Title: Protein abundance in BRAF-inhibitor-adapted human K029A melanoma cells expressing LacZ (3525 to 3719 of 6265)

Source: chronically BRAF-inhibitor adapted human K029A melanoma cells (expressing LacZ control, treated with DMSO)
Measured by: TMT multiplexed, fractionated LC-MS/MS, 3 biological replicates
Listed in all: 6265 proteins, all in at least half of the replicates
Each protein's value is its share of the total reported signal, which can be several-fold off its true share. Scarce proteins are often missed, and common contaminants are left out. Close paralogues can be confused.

VPS26C (Vacuolar protein sorting-associated protein 26C) [O14972]: 73 ppm; TOR1A (Torsin-1A) [O14656]: 73 ppm; PPP1R8 (Nuclear inhibitor of protein phosphatase 1) [Q12972]: 73 ppm; ZNF740 (Zinc finger protein 740) [Q8NDX6]: 73 ppm; ATP6V1H (V-type proton ATPase subunit H) [Q9UI12]: 73 ppm; PRKACA (cAMP-dependent protein kinase catalytic subunit alpha) [P17612]: 73 ppm; SLC27A4 (Long-chain fatty acid transport protein 4) [Q6P1M0]: 73 ppm; COX6C (Cytochrome c oxidase subunit 6C) [P09669]: 73 ppm; SLC30A5 (Proton-coupled zinc antiporter SLC30A5) [Q8TAD4]: 73 ppm; DDA1 (DET1- and DDB1-associated protein 1) [Q9BW61]: 73 ppm; COQ5 (2-methoxy-6-polyprenyl-1,4-benzoquinol methylase, mitochondrial) [Q5HYK3]: 73 ppm; ZNF143 (Zinc finger protein 143) [P52747]: 73 ppm.
TMX1 (Thioredoxin-related transmembrane protein 1) [Q9H3N1]: 73 ppm; RASA2 (Ras GTPase-activating protein 2) [A0A0A0MSJ9]: 73 ppm; U2AF1 (Splicing factor U2AF 35 kDa subunit) [Q01081]: 73 ppm; SEL1L (Protein sel-1 homolog 1) [Q9UBV2]: 73 ppm; BCAT1 (Branched-chain-amino-acid aminotransferase, cytosolic) [P54687]: 73 ppm; FN1 (Fibronectin) [P02751]: 73 ppm; ATPAF1 (ATP synthase mitochondrial F1 complex assembly factor 1) [I3L448]: 73 ppm; ERCC4 (DNA repair endonuclease XPF) [Q92889]: 73 ppm; ACADSB (Short/branched chain specific acyl-CoA dehydrogenase, mitochondrial) [P45954]: 73 ppm; CAMK2G (Calcium/calmodulin-dependent protein kinase type II subunit gamma) [Q13555]: 73 ppm; DPY30 (Protein dpy-30 homolog) [Q9C005]: 73 ppm; GABARAPL2 (Gamma-aminobutyric acid receptor-associated protein-like 2) [P60520]: 73 ppm.
CEP290 (Centrosomal protein of 290 kDa) [J3KNF5]: 72 ppm; KIN (DNA/RNA-binding protein KIN17) [O60870]: 72 ppm; SIL1 (Nucleotide exchange factor SIL1) [Q9H173]: 72 ppm; TEAD3 (Transcriptional enhancer factor TEF-5) [A0A1X7SBS4]: 72 ppm; PRPF38B (Pre-mRNA-splicing factor 38B) [Q5VTL8]: 72 ppm; DLX1 (Homeobox protein DLX-1) [P56177]: 72 ppm; NMI (N-myc-interactor) [Q13287]: 72 ppm; TAF5L (TAF5-like RNA polymerase II p300/CBP-associated factor-associated factor 65 kDa subunit 5L) [O75529]: 72 ppm; MAIP1 (m-AAA protease-interacting protein 1, mitochondrial) [Q8WWC4]: 72 ppm; PRKAG1 (5'-AMP-activated protein kinase subunit gamma-1) [P54619]: 72 ppm; UBE2V2 (Ubiquitin-conjugating enzyme E2 variant 2) [Q15819]: 72 ppm; MICU1 (Calcium uptake protein 1, mitochondrial) [A0A286YF11]: 72 ppm.
GNAI3 (Guanine nucleotide-binding protein G(i) subunit alpha-3) [P08754]: 72 ppm; LYN (Tyrosine-protein kinase Lyn) [P07948]: 72 ppm; FTL (Ferritin light chain) [P02792]: 72 ppm; MAP9 (Microtubule-associated protein 9) [Q49MG5]: 72 ppm; IGFBP4 (Insulin-like growth factor-binding protein 4) [P22692]: 72 ppm; ZMYND11 (Zinc finger MYND domain-containing protein 11) [Q15326]: 72 ppm; USP39 (Ubiquitin carboxyl-terminal hydrolase 39) [Q53GS9]: 72 ppm; ADD1 (Alpha-adducin) [P35611]: 72 ppm; MIPEP (Mitochondrial intermediate peptidase) [Q99797]: 72 ppm; DDAH1 (N(G),N(G)-dimethylarginine dimethylaminohydrolase 1) [O94760]: 72 ppm; DHTKD1 (2-oxoadipate dehydrogenase complex component E1) [Q96HY7]: 72 ppm; CPNE1 (Copine-1) [B0QZ18]: 72 ppm.
TTN (Titin) [Q8WZ42]: 71 ppm; ARFGEF2 (Brefeldin A-inhibited guanine nucleotide-exchange protein 2) [Q9Y6D5]: 71 ppm; LARS2 (Leucine--tRNA ligase, mitochondrial) [Q15031]: 71 ppm; BBX (HMG box transcription factor BBX) [Q8WY36]: 71 ppm; JUP (Junction plakoglobin) [P14923]: 71 ppm; LCMT2 (tRNA wybutosine-synthesizing protein 4) [O60294]: 71 ppm; GINS1 (DNA replication complex GINS protein PSF1) [Q14691]: 71 ppm; RTCA (RNA 3'-terminal phosphate cyclase) [O00442]: 71 ppm; CBX2 (Chromobox protein homolog 2) [Q14781]: 71 ppm; RMDN1 (Regulator of microtubule dynamics protein 1) [Q96DB5]: 71 ppm; KDM5A (Lysine-specific demethylase 5A) [P29375]: 71 ppm; TYW3 (tRNA wybutosine-synthesizing protein 3 homolog) [Q6IPR3]: 71 ppm.
PREPL (Prolyl endopeptidase-like) [Q4J6C6]: 71 ppm; RTF2 (Replication termination factor 2) [A0A0A0MQR2]: 71 ppm; TINAGL1 (Tubulointerstitial nephritis antigen-like) [Q9GZM7]: 71 ppm; GNG5 (Guanine nucleotide-binding protein G(I)/G(S)/G(O) subunit gamma-5) [P63218]: 71 ppm; SQLE (Squalene monooxygenase) [Q14534]: 71 ppm; ARF5 (ADP-ribosylation factor 5) [P84085]: 71 ppm; SH3BP1 (SH3 domain-binding protein 1) [Q9Y3L3]: 71 ppm; SMAD5 (Mothers against decapentaplegic homolog 5) [Q99717]: 71 ppm; SAMD4B (Protein Smaug homolog 2) [Q5PRF9]: 71 ppm; UQCRFS1 (Cytochrome b-c1 complex subunit Rieske, mitochondrial) [P47985]: 71 ppm; NDUFA7 (NADH dehydrogenase [ubiquinone] 1 alpha subcomplex subunit 7) [O95182]: 71 ppm; TBCEL (Tubulin-specific chaperone cofactor E-like protein) [Q5QJ74]: 71 ppm.
MRPL16 (Large ribosomal subunit protein uL16m) [Q9NX20]: 71 ppm; EARS2 (Nondiscriminating glutamyl-tRNA synthetase EARS2, mitochondrial) [Q5JPH6]: 71 ppm; PARP2 (Poly [ADP-ribose] polymerase 2) [Q9UGN5]: 71 ppm; ATF2 (Cyclic AMP-dependent transcription factor ATF-2) [P15336]: 70 ppm; RPS27 (Small ribosomal subunit protein eS27) [P42677]: 70 ppm; NAF1 (H/ACA ribonucleoprotein complex non-core subunit NAF1) [Q96HR8]: 70 ppm; EIF4EBP1 (Eukaryotic translation initiation factor 4E-binding protein 1) [Q13541]: 70 ppm; COX4I1 (Cytochrome c oxidase subunit 4 isoform 1, mitochondrial) [P13073]: 70 ppm; MIF (Macrophage migration inhibitory factor) [P14174]: 70 ppm; CLPP (ATP-dependent Clp protease proteolytic subunit, mitochondrial) [Q16740]: 70 ppm; BRD8 (Bromodomain-containing protein 8) [Q9H0E9]: 70 ppm; SEC14L2 (SEC14-like protein 2) [O76054]: 70 ppm.
TSEN54 (tRNA-splicing endonuclease subunit Sen54) [Q7Z6J9]: 70 ppm; LEO1 (RNA polymerase-associated protein LEO1) [Q8WVC0]: 70 ppm; ZNF385A (Zinc finger protein 385A) [Q96PM9]: 70 ppm; VIPAS39 (Spermatogenesis-defective protein 39 homolog) [G3V4K3]: 70 ppm; MACROH2A2 (Core histone macro-H2A.2) [Q9P0M6]: 70 ppm; FNTA (Protein farnesyltransferase/geranylgeranyltransferase type-1 subunit alpha) [P49354]: 70 ppm; WASHC3 (WASH complex subunit 3) [Q9Y3C0]: 70 ppm; SNX7 (Sorting nexin-7) [Q9UNH6]: 70 ppm; ENOPH1 (Enolase-phosphatase E1) [Q9UHY7]: 70 ppm; RPS6KA5 (Ribosomal protein S6 kinase alpha-5) [O75582]: 70 ppm; SIKE1 (Suppressor of IKBKE 1) [Q9BRV8]: 70 ppm; WDR36 (WD repeat-containing protein 36) [Q8NI36]: 70 ppm.
NCOA4 (Nuclear receptor coactivator 4) [Q13772]: 70 ppm; CRYZ (Quinone oxidoreductase) [Q08257]: 70 ppm; EXOSC9 (Exosome complex component RRP45) [Q06265]: 70 ppm; PCDHB8 (Protocadherin beta-8) [Q9UN66]: 70 ppm; UBE2S (Ubiquitin-conjugating enzyme E2 S) [Q16763]: 70 ppm; AATF (Protein AATF) [Q9NY61]: 70 ppm; SAR1B (Small COPII coat GTPase SAR1B) [Q9Y6B6]: 70 ppm; SLC12A2 (Solute carrier family 12 member 2) [P55011]: 70 ppm; GOLGA1 (Golgin subfamily A member 1) [Q92805]: 70 ppm; ASPSCR1 (Tether containing UBX domain for GLUT4) [Q9BZE9]: 70 ppm; ZNF280C (Zinc finger protein 280C) [Q8ND82]: 70 ppm; A0A3B3ISV5 (Leucine-rich repeat-containing protein 57): 69 ppm.
MED8 (Mediator of RNA polymerase II transcription subunit 8) [Q96G25]: 69 ppm; CFAP97 (Cilia- and flagella-associated protein 97) [Q9P2B7]: 69 ppm; TRIM47 (E3 ubiquitin-protein ligase TRIM47) [Q96LD4]: 69 ppm; SMAP2 (Stromal membrane-associated protein 2) [Q8WU79]: 69 ppm; HEATR3 (HEAT repeat-containing protein 3) [Q7Z4Q2]: 69 ppm; MGMT (Methylated-DNA--protein-cysteine methyltransferase) [P16455]: 69 ppm; ANKZF1 (tRNA endonuclease ANKZF1) [Q9H8Y5]: 69 ppm; CTSA (Carboxypeptidase) [X6R8A1]: 69 ppm; STK26 (Serine/threonine-protein kinase 26) [B4E0Y9]: 69 ppm; USP32 (Ubiquitin carboxyl-terminal hydrolase 32) [Q8NFA0]: 69 ppm; TXNDC9 (Thioredoxin domain-containing protein 9) [O14530]: 69 ppm; BLOC1S1 (Biogenesis of lysosome-related organelles complex 1 subunit 1) [P78537]: 69 ppm.
DYNLL1 (Dynein light chain 1, cytoplasmic) [P63167]: 69 ppm; H7BYZ3 (EF-hand domain-containing protein): 69 ppm; SYNJ2BP-COX16 (SYNJ2BP-COX16 readthrough) [A0A087WUM0]: 69 ppm; TEX10 (Testis-expressed protein 10) [Q9NXF1]: 69 ppm; NFIC (Nuclear factor 1) [A0A286YEX4]: 69 ppm; CDC42EP3 (Cdc42 effector protein 3) [Q9UKI2]: 69 ppm; SETD7 (Histone-lysine N-methyltransferase SETD7) [Q8WTS6]: 69 ppm; IVD (Isovaleryl-CoA dehydrogenase, mitochondrial) [P26440]: 69 ppm; DDI2 (Protein DDI1 homolog 2) [Q5TDH0]: 69 ppm; CCDC22 (Coiled-coil domain-containing protein 22) [O60826]: 69 ppm; POLR2J (DNA-directed RNA polymerase II subunit RPB11-a) [F6S314]: 68 ppm; ELF2 (ETS-related transcription factor Elf-2) [Q15723]: 68 ppm.
NDUFAF1 (Complex I intermediate-associated protein 30, mitochondrial) [Q9Y375]: 68 ppm; ACTR8 (Actin-related protein 8) [Q9H981]: 68 ppm; DUSP4 (Dual specificity protein phosphatase 4) [Q13115]: 68 ppm; LSS (Lanosterol synthase) [P48449]: 68 ppm; WDR77 (Methylosome protein WDR77) [Q9BQA1]: 68 ppm; PMPCB (Mitochondrial-processing peptidase subunit beta) [G3V0E4]: 68 ppm; ENY2 (Transcription and mRNA export factor ENY2) [Q9NPA8]: 68 ppm; XRCC1 (DNA repair protein XRCC1) [P18887]: 68 ppm; TOM1L2 (TOM1-like protein 2) [Q6ZVM7]: 68 ppm; BRPF1 (Peregrin) [P55201]: 68 ppm; PAN3 (PAN2-PAN3 deadenylation complex subunit PAN3) [Q58A45]: 68 ppm; GAA (Lysosomal alpha-glucosidase) [P10253]: 68 ppm.
NEXN (Nexilin) [Q0ZGT2]: 68 ppm; ENO2 (Gamma-enolase) [P09104]: 68 ppm; MIGA1 (Mitoguardin 1) [F8W7S1]: 68 ppm; YEATS4 (YEATS domain-containing protein 4) [O95619]: 67 ppm; DDHD2 (Triacylglycerol hydrolase DDHD2) [O94830]: 67 ppm; MYL6 (cDNA FLJ56329, highly similar to Myosin light polypeptide 6) [B7Z6Z4]: 67 ppm; CSNK1G3 (Casein kinase I isoform gamma-3) [Q9Y6M4]: 67 ppm; AMOT (Angiomotin) [Q4VCS5]: 67 ppm; MAN1A2 (Mannosyl-oligosaccharide 1,2-alpha-mannosidase IB) [O60476]: 67 ppm; DHX35 (Probable ATP-dependent RNA helicase DHX35) [Q9H5Z1]: 67 ppm; DYNLT3 (Dynein light chain Tctex-type 3) [A6NGJ0]: 67 ppm; EEFSEC (Selenocysteine-specific elongation factor) [P57772]: 67 ppm.
PRPF18 (Pre-mRNA-splicing factor 18) [Q99633]: 67 ppm; ZNF787 (Zinc finger protein 787) [Q6DD87]: 67 ppm; WIPF2 (WAS/WASL-interacting protein family member 2) [Q8TF74]: 67 ppm; EXOSC8 (Exosome complex component RRP43) [Q96B26]: 67 ppm; GOSR1 (Golgi SNAP receptor complex member 1) [G5E9T8]: 67 ppm; WIPF1 (WAS/WASL-interacting protein family member 1) [O43516]: 67 ppm; GNG12 (Guanine nucleotide-binding protein G(I)/G(S)/G(O) subunit gamma-12) [Q9UBI6]: 67 ppm; WASL (Actin nucleation-promoting factor WASL) [O00401]: 67 ppm; NEK7 (Serine/threonine-protein kinase Nek7) [Q8TDX7]: 67 ppm; RC3H2 (Roquin-2) [Q9HBD1]: 67 ppm; CPSF3 (Cleavage and polyadenylation specificity factor subunit 3) [Q9UKF6]: 67 ppm; RPS8 (Small ribosomal subunit protein eS8) [P62241]: 67 ppm.
WDR73 (Integrator complex assembly factor WDR73) [Q6P4I2]: 67 ppm; STRN4 (Striatin-4) [Q9NRL3]: 67 ppm; DNAJC16 (DnaJ homolog subfamily C member 16) [Q9Y2G8]: 67 ppm; LSM12 (Protein LSM12 homolog) [K7ELG9]: 67 ppm; PRKRA (Interferon-inducible double-stranded RNA-dependent protein kinase activator A) [O75569]: 67 ppm; GORASP2 (Golgi reassembly-stacking protein 2) [Q9H8Y8]: 67 ppm; INTS11 (Integrator complex subunit 11) [Q5TA45]: 66 ppm; RGS10 (Regulator of G-protein signaling 10) [O43665]: 66 ppm; PFKFB4 (6-phosphofructo-2-kinase/fructose-2,6-bisphosphatase 4) [Q16877]: 66 ppm; HEXIM1 (Protein HEXIM1) [O94992]: 66 ppm; NPC1 (NPC intracellular cholesterol transporter 1) [O15118]: 66 ppm; RRM2B (Ribonucleoside-diphosphate reductase subunit M2 B) [Q7LG56]: 66 ppm.
MRPL38 (Large ribosomal subunit protein mL38) [Q96DV4]: 66 ppm; PUS7L (Pseudouridylate synthase PUS7L) [Q9H0K6]: 66 ppm; APPL2 (DCC-interacting protein 13-beta) [Q8NEU8]: 66 ppm; CHMP2B (Charged multivesicular body protein 2b) [Q9UQN3]: 66 ppm; INTS10 (Integrator complex subunit 10) [Q9NVR2]: 66 ppm; ZEB1 (Zinc finger E-box-binding homeobox 1) [P37275]: 66 ppm; ACAP2 (Arf-GAP with coiled-coil, ANK repeat and PH domain-containing protein 2) [Q15057]: 66 ppm; TMEM126A (Transmembrane protein 126A) [Q9H061]: 66 ppm; PYGO2 (Pygopus homolog 2) [Q9BRQ0]: 66 ppm; ZNF800 (Zinc finger protein 800) [Q2TB10]: 66 ppm; CSNK1E (Casein kinase I isoform epsilon) [P49674]: 66 ppm; RBL1 (Retinoblastoma-like protein 1) [P28749]: 66 ppm.
ANKMY2 (Ankyrin repeat and MYND domain-containing protein 2) [Q8IV38]: 66 ppm; C18orf21 (UPF0711 protein C18orf21) [Q32NC0]: 66 ppm; ISOC2 (Isochorismatase domain-containing protein 2) [Q96AB3]: 66 ppm.